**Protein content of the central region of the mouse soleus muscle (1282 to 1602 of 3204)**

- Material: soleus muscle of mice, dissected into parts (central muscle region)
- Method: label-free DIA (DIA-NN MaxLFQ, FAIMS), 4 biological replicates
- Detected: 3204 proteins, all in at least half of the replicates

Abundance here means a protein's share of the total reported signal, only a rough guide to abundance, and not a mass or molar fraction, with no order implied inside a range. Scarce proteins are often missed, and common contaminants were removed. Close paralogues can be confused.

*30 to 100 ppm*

| Symbol | Protein |
| --- | --- |
| Abcd3 | ATP-binding cassette sub-family D member 3 |
| Acacb | Acetyl-CoA carboxylase 2 |
| Acsf2 | Medium-chain acyl-CoA ligase ACSF2, mitochondrial |
| Acsf3 | Malonate--CoA ligase ACSF3, mitochondrial |
| Acss2 | Acetyl-coenzyme A synthetase, cytoplasmic |
| Actr10 | Actin-related protein 10 |
| Actr2 | Actin-related protein 2 |
| Add3 | Gamma-adducin |
| Adhfe1 | Hydroxyacid-oxoacid transhydrogenase, mitochondrial |
| Adipoq | Adiponectin |
| Afg1l | AFG1-like ATPase |
| Ahsa1 | Activator of 90 kDa heat shock protein ATPase homolog 1 |
| Akr7a2 | Aflatoxin B1 aldehyde reductase member 2 |
| Akt2 | RAC-beta serine/threonine-protein kinase |
| Aldh3a2 | Aldehyde dehydrogenase family 3 member A2 |
| Aldh9a1 | 4-trimethylaminobutyraldehyde dehydrogenase |
| Amdhd2 | N-acetylglucosamine-6-phosphate deacetylase |
| Ank2 | Ankyrin-2 |
| Apoh | Beta-2-glycoprotein 1 |
| Armt1 | Damage-control phosphatase ARMT1 |
| Art3 | Ecto-ADP-ribosyltransferase 3 |
| Asl | Argininosuccinate lyase |
| Atg3 | Ubiquitin-like-conjugating enzyme ATG3 |
| Atp6v1b2 | V-type proton ATPase subunit B, brain isoform |
| Bpnt2 | Golgi-resident adenosine 3',5'-bisphosphate 3'-phosphatase |
| Camk2b | Calcium/calmodulin-dependent protein kinase type II subunit beta |
| Capns1 | Calpain small subunit 1 |
| Caprin1 | Caprin-1 |
| Cav2 | Caveolin-2 |
| Cd34 | Hematopoietic progenitor cell antigen CD34 |
| Cdnf | Cerebral dopamine neurotrophic factor |
| Chchd1 | Small ribosomal subunit protein mS37 |
| Chmp3 | Charged multivesicular body protein 3 |
| Chmp4b | Charged multivesicular body protein 4b |
| Cilp2 | Cartilage intermediate layer protein 2 |
| Clta | Clathrin light chain A |
| Cma1 | Chymase |
| Cnpy2 | Protein canopy homolog 2 |
| Col15a1 | Collagen alpha-1(XV) chain |
| Col3a1 | Collagen alpha-1(III) chain |
| Copb1 | Coatomer subunit beta |
| Copb2 | Coatomer subunit beta' |
| Cops2 | COP9 signalosome complex subunit 2 |
| Cops4 | COP9 signalosome complex subunit 4 |
| Cops7a | COP9 signalosome complex subunit 7a |
| Coro1c | Coronin-1C |
| Cox17 | Cytochrome c oxidase copper chaperone |
| Creld1 | Protein disulfide isomerase Creld1 |
| Ctbp1 | C-terminal-binding protein 1 |
| Ctnna1 | Catenin alpha-1 |
| Cyrib | CYFIP-related Rac1 interactor B |
| Dap3 | Small ribosomal subunit protein mS29 |
| Ddah2 | Putative hydrolase DDAH2 |
| Ddx46 | Probable ATP-dependent RNA helicase DDX46 |
| Dhx9 | ATP-dependent RNA helicase A |
| Dnajb11 | DnaJ homolog subfamily B member 11 |
| Dpysl3 | Dihydropyrimidinase-related protein 3 |
| Dusp29 | Dual specificity phosphatase 29 |
| Eef1e1 | Eukaryotic translation elongation factor 1 epsilon-1 |
| Eif1/Eif1b | Eukaryotic translation initiation factor 1 |
| Eif2s1 | Eukaryotic translation initiation factor 2 subunit 1 |
| Eif2s3y | Eukaryotic translation initiation factor 2 subunit 3, Y-linked |
| Eif3l | Eukaryotic translation initiation factor 3 subunit L |
| Eif5b | Eukaryotic translation initiation factor 5B |
| Emc7 | Endoplasmic reticulum membrane protein complex subunit 7 |
| Ephx1 | Epoxide hydrolase 1 |
| Ergic1 | Endoplasmic reticulum-Golgi intermediate compartment protein 1 |
| Eri3 | ERI1 exoribonuclease 3 |
| Erp44 | Endoplasmic reticulum resident protein 44 |
| Farsa | Phenylalanine--tRNA ligase alpha subunit |
| Fen1 | Flap endonuclease 1 |
| Fgg | Fibrinogen gamma chain |
| Fkbp2 | Peptidyl-prolyl cis-trans isomerase FKBP2 |
| Fkbp4 | Peptidyl-prolyl cis-trans isomerase FKBP4 |
| Flii | Protein flightless-1 homolog |
| Fndc3b | Fibronectin type III domain-containing protein 3B |
| Gabarap | Gamma-aminobutyric acid receptor-associated protein |
| Gatad2b | Transcriptional repressor p66-beta |
| Gclm | Glutamate--cysteine ligase regulatory subunit |
| Gfm2 | Ribosome-releasing factor 2, mitochondrial |
| Gm2a | Ganglioside GM2 activator |
| Gnas | Guanine nucleotide-binding protein G(s) subunit alpha isoforms short |
| Gphn | Gephyrin |
| Gpt | Alanine aminotransferase 1 |
| H2-D1 | H-2 class I histocompatibility antigen, D-B alpha chain |
| Hccs | Holocytochrome c-type synthase |
| Hmgb2 | High mobility group protein B2 |
| Hnrnpab | Heterogeneous nuclear ribonucleoprotein A/B |
| Hnrnpf | Heterogeneous nuclear ribonucleoprotein F |
| Hpx | Hemopexin |
| Hscb | Iron-sulfur cluster co-chaperone protein HscB |
| Hsd17b8 | (3R)-3-hydroxyacyl-CoA dehydrogenase |
| Hspa1l | Heat shock 70 kDa protein 1-like |
| Htatsf1 | 17S U2 SnRNP complex component HTATSF1 |
| Hyou1 | Hypoxia up-regulated protein 1 |
| Hypk | Huntingtin-interacting protein K |
| Ilf2 | Interleukin enhancer-binding factor 2 |
| Ilk | Scaffold protein ILK |
| Itga1 | Integrin alpha-1 |
| Itih4 | Inter alpha-trypsin inhibitor, heavy chain 4 |
| Kars1 | Lysine--tRNA ligase |
| Khsrp | Far upstream element-binding protein 2 |
| Kyat3 | Kynurenine--oxoglutarate transaminase 3 |
| Lias | Lipoyl synthase, mitochondrial |
| Lin7c | Protein lin-7 homolog C |
| Lman1 | Protein ERGIC-53 |
| Lpin1 | Phosphatidate phosphatase LPIN1 |
| Lpl | Lipoprotein lipase |
| Lpp | Lipoma-preferred partner homolog |
| Lsm7 | U6 snRNA-associated Sm-like protein LSm7 |
| Lyn | Tyrosine-protein kinase Lyn |
| M6pr | Cation-dependent mannose-6-phosphate receptor |
| Map1lc3a | Microtubule-associated protein 1 light chain 3 alpha |
| Map2k3 | Dual specificity mitogen-activated protein kinase kinase 3 |
| Mcat | Malonyl-CoA-acyl carrier protein transacylase, mitochondrial |
| Mdp1 | Magnesium-dependent phosphatase 1 |
| Mesd | LRP chaperone MESD |
| Micu2 | Calcium uptake protein 2, mitochondrial |
| Mri1 | Methylthioribose-1-phosphate isomerase |
| Mrpl2 | Large ribosomal subunit protein uL2m |
| Mrpl21 | Large ribosomal subunit protein bL21m |
| Mrpl27 | Large ribosomal subunit protein bL27m |
| Mrpl30 | Large ribosomal subunit protein uL30m |
| Mrpl39 | Large ribosomal subunit protein mL39 |
| Mrpl45 | Large ribosomal subunit protein mL45 |
| Mrpl49 | Large ribosomal subunit protein mL49 |
| Mrpl50 | Large ribosomal subunit protein mL50 |
| Mrpl55 | Large ribosomal subunit protein mL55 |
| Mrps15 | Small ribosomal subunit protein uS15m |
| Msi2 | RNA-binding protein Musashi homolog 2 |
| Mydgf | Myeloid-derived growth factor |
| Myh7b | Myosin-7B |
| Ncln | BOS complex subunit NCLN |
| Ndufa1 | NADH dehydrogenase [ubiquinone] 1 alpha subcomplex subunit 1 |
| Ndufaf2 | NADH dehydrogenase [ubiquinone] 1 alpha subcomplex assembly factor 2 |
| Nherf2 | Na(+)/H(+) exchange regulatory cofactor NHE-RF2 |
| Nono | Non-POU domain-containing octamer-binding protein |
| Npepl1 | Probable aminopeptidase NPEPL1 |
| Nsf | Vesicle-fusing ATPase |
| Nudt16 | U8 snoRNA-decapping enzyme |
| Oat | Ornithine aminotransferase, mitochondrial |
| Pafah1b1 | Platelet-activating factor acetylhydrolase IB subunit beta |
| Pak2 | Serine/threonine-protein kinase PAK 2 |
| Palmd | Palmdelphin |
| Pcbd2 | Pterin-4-alpha-carbinolamine dehydratase 2 |
| Pdcl3 | Phosducin-like protein 3 |
| Pdia6 | Protein disulfide-isomerase A6 |
| Pdk1 | [Pyruvate dehydrogenase (acetyl-transferring)] kinase isozyme 1, mitochondrial |
| Pex14 | Peroxisomal membrane protein PEX14 |
| Pgrmc1 | Membrane-associated progesterone receptor component 1 |
| Phkg1 | Phosphorylase b kinase gamma catalytic chain, skeletal muscle/heart isoform |
| Pithd1 | PITH domain-containing protein 1 |
| Plaa | Phospholipase A-2-activating protein |
| Plg | Plasminogen |
| Plpbp | Pyridoxal phosphate homeostasis protein |
| Poldip2 | Polymerase delta-interacting protein 2 |
| Prep | Prolyl endopeptidase |
| Prkab2 | 5'-AMP-activated protein kinase subunit beta-2 |
| Prkag1 | 5'-AMP-activated protein kinase subunit gamma-1 |
| Prpf40a | Pre-mRNA-processing factor 40 homolog A |
| Psma2 | Proteasome subunit alpha type-2 |
| Psmc4 | 26S proteasome regulatory subunit 6B |
| Pter | N-acetyltaurine hydrolase |
| Ptges2 | Prostaglandin E synthase 2 |
| Ptpa | Serine/threonine-protein phosphatase 2A activator |
| Ptpn11 | Tyrosine-protein phosphatase non-receptor type 11 |
| Ptpn3 | Tyrosine-protein phosphatase non-receptor type 3 |
| Purb | Transcriptional regulator protein Pur-beta |
| Pygb | Glycogen phosphorylase, brain form |
| Q8WUR0 | Protein C19orf12 homolog |
| Qars1 | Glutamine--tRNA ligase |
| Rab3gap1 | Rab3 GTPase-activating protein catalytic subunit |
| Rap2c | Ras-related protein Rap-2c |
| Rbbp4 | Histone-binding protein RBBP4 |
| Rexo2 | Oligoribonuclease, mitochondrial |
| Rheb | GTP-binding protein Rheb |
| Rhoa | Transforming protein RhoA |
| Rnpep | Aminopeptidase B |
| Rpia | Ribose-5-phosphate isomerase |
| Rpl13a | Large ribosomal subunit protein uL13 |
| Rpl14 | Large ribosomal subunit protein eL14 |
| Rpl7l1 | Large ribosomal subunit protein uL30-like 1 |
| Rps24 | Small ribosomal subunit protein eS24 |
| Rsl1d1 | Ribosomal L1 domain-containing protein 1 |
| RtcA | RNA 3'-terminal phosphate cyclase |
| Sae1 | SUMO-activating enzyme subunit 1 |
| Sar1a | Small COPII coat GTPase SAR1A |
| Sbds | Ribosome maturation protein SBDS |
| Sco1 | Protein SCO1 homolog, mitochondrial |
| Sel1l | Protein sel-1 homolog 1 |
| Sephs1 | Selenide, water dikinase 1 |
| Serpinf1 | Pigment epithelium-derived factor |
| Sf3a1 | Splicing factor 3A subunit 1 |
| Sf3a3 | Splicing factor 3A subunit 3 |
| Shmt2 | Serine hydroxymethyltransferase, mitochondrial |
| Skt | Sickle tail protein |
| Slc20a2 | Sodium-dependent phosphate transporter 2 |
| Snx2 | Sorting nexin-2 |
| Spr | Sepiapterin reductase |
| Sri | Sorcin |
| Stk24 | Serine/threonine-protein kinase 24 |
| Stom | Stomatin |
| Sun2 | SUN domain-containing protein 2 |
| Syne3 | Nesprin-3 |
| Synj2bp | Synaptojanin-2-binding protein |
| Sypl1 | Synaptophysin-like protein 1 |
| Tcp1 | T-complex protein 1 subunit alpha |
| Thop1 | Thimet oligopeptidase |
| Tmpo | Lamina-associated polypeptide 2, isoforms beta/delta/epsilon/gamma |
| Tnnt2 | Troponin T, cardiac muscle |
| Tollip | Toll-interacting protein |
| Tomm34 | Mitochondrial import receptor subunit TOM34 |
| Tomm70 | Mitochondrial import receptor subunit TOM70 |
| Tpd52l2 | Tumor protein D54 |
| Trim28 | Transcription intermediary factor 1-beta |
| Tsnax | Translin-associated protein X |
| Tuba8 | Tubulin alpha-8 chain |
| U2surp | U2 snRNP-associated SURP motif-containing protein |
| Uchl5 | Ubiquitin carboxyl-terminal hydrolase isozyme L5 |
| Ufc1 | Ubiquitin-fold modifier-conjugating enzyme 1 |
| Upf1 | Regulator of nonsense transcripts 1 |
| Usp15 | Ubiquitin carboxyl-terminal hydrolase 15 |
| Usp9x | Ubiquitin carboxyl-terminal hydrolase 9X |
| Vps36 | Vacuolar protein-sorting-associated protein 36 |
| Xpnpep1 | Xaa-Pro aminopeptidase 1 |
| Yars2 | Tyrosine--tRNA ligase, mitochondrial |

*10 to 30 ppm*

| Gene name | Protein name |
| --- | --- |
| Abce1 | ATP-binding cassette sub-family E member 1 |
| Acad9 | Complex I assembly factor ACAD9, mitochondrial |
| Acss1 | Acetyl-coenzyme A synthetase 2-like, mitochondrial |
| Actr3 | Actin-related protein 3 |
| Agpat3 | 1-acyl-sn-glycerol-3-phosphate acyltransferase gamma |
| Ano10 | Anoctamin-10 |
| Apeh | Acylamino-acid-releasing enzyme |
| Api5 | Apoptosis inhibitor 5 |
| Appl1 | DCC-interacting protein 13-alpha |
| Atp6v1c1 | V-type proton ATPase subunit C 1 |
| Bcap29 | B-cell receptor-associated protein 29 |
| Cd300lg | CMRF35-like molecule 9 |
| CEFIP | Cardiac-enriched FHL2-interacting protein |
| Ces1c | Carboxylesterase 1C |
| Chmp1b2 | Charged multivesicular body protein 1B2 |
| Clasp2 | CLIP-associating protein 2 |
| Clu | Clusterin |
| Cnn3 | Calponin-3 |
| Cul3 | Cullin-3 |
| Ddx19a | ATP-dependent RNA helicase DDX19A |
| Ddx6 | Probable ATP-dependent RNA helicase DDX6 |
| Dnajc8 | DnaJ homolog subfamily C member 8 |
| Dnm2 | Dynamin-2 |
| Drg1 | Developmentally-regulated GTP-binding protein 1 |
| Dst | Dystonin |
| Dynll2 | Dynein light chain 2, cytoplasmic |
| Eif2b1 | Translation initiation factor eIF2B subunit alpha |
| Eif3f | Eukaryotic translation initiation factor 3 subunit F |
| Emc2 | ER membrane protein complex subunit 2 |
| Epb41 | Protein 4.1 |
| Faf1 | FAS-associated factor 1 |
| Fsd2 | Fibronectin type III and SPRY domain-containing protein 2 |
| Fyco1 | FYVE and coiled-coil domain-containing protein 1 |
| Gfer | FAD-linked sulfhydryl oxidase ALR |
| Glrx5 | Glutaredoxin-related protein 5, mitochondrial |
| Gng11 | Guanine nucleotide-binding protein G(I)/G(S)/G(O) subunit gamma-11 |
| Hk1 | Hexokinase-1 |
| Hnrnph1 | Heterogeneous nuclear ribonucleoprotein H |
| Hnrnph2 | Heterogeneous nuclear ribonucleoprotein H2 |
| Hspa12b | Heat shock 70 kDa protein 12B |
| Huwe1 | E3 ubiquitin-protein ligase HUWE1 |
| Iars1 | Isoleucine--tRNA ligase, cytoplasmic |
| Itsn1 | Intersectin-1 |
| Lbr | Delta(14)-sterol reductase LBR |
| Lifr | Leukemia inhibitory factor receptor |
| Lman2l | VIP36-like protein |
| Lrrc59 | Leucine-rich repeat-containing protein 59 |
| Mapkapk2 | MAP kinase-activated protein kinase 2 |
| Mars1 | Methionine--tRNA ligase, cytoplasmic |
| Mrpl9 | Large ribosomal subunit protein bL9m |
| Mtap | S-methyl-5'-thioadenosine phosphorylase |
| Mtm1 | Myotubularin |
| Mylk | Myosin light chain kinase, smooth muscle |
| Naa35 | N-alpha-acetyltransferase 35, NatC auxiliary subunit |
| Oxa1l | Mitochondrial inner membrane protein OXA1L |
| Palm | Paralemmin-1 |
| Pgam5 | Serine/threonine-protein phosphatase PGAM5, mitochondrial |
| Phkb | Phosphorylase b kinase regulatory subunit beta |
| Pnp | Purine nucleoside phosphorylase |
| Pnpt1 | Polyribonucleotide nucleotidyltransferase 1, mitochondrial |
| Ppfia3 | Liprin-alpha-3 |
| Ppp1r12a | Protein phosphatase 1 regulatory subunit 12A |
| Prkca | Protein kinase C alpha type |
| Prkg1 | cGMP-dependent protein kinase 1 |
| Prmt1 | Protein arginine N-methyltransferase 1 |
| Psme3 | Proteasome activator complex subunit 3 |
| Puf60 | Poly(U)-binding-splicing factor PUF60 |
| Q91V76 | Ester hydrolase C11orf54 homolog |
| Rab8a | Ras-related protein Rab-8A |
| Rad23a | UV excision repair protein RAD23 homolog A |
| Rbm14 | RNA-binding protein 14 |
| Rbm24/Rbm38 | RNA-binding protein 24 |
| Retreg1 | Reticulophagy regulator 1 |
| Rpl32 | Large ribosomal subunit protein eL32 |
| Rps6ka3 | Ribosomal protein S6 kinase alpha-3 |
| Rufy3 | Protein RUFY3 |
| S100a10 | Protein S100-A10 |
| S100a13 | Protein S100-A13 |
| Sacm1l | Phosphatidylinositol-3-phosphatase SAC1 |
| Serping1 | Plasma protease C1 inhibitor |
| Slc27a1 | Long-chain fatty acid transport protein 1 |
| Snrpa | U1 small nuclear ribonucleoprotein A |
| Tapt1 | Transmembrane anterior posterior transformation protein 1 |
| Tbcb | Tubulin-folding cofactor B |
| Tiprl | TIP41-like protein |
| Tmed9 | Transmembrane emp24 domain-containing protein 9 |
| Trnt1 | CCA tRNA nucleotidyltransferase 1, mitochondrial |
| Tsg101 | Tumor susceptibility gene 101 protein |
| U2af2 | Splicing factor U2AF 65 kDa subunit |
| Ubac1 | Ubiquitin-associated domain-containing protein 1 |
| Ubap2 | Ubiquitin-associated protein 2 |
| Unc45b | Protein unc-45 homolog B |
| Usp2 | Ubiquitin carboxyl-terminal hydrolase 2 |
| Vamp8 | Vesicle-associated membrane protein 8 |
| Wiz | Protein Wiz |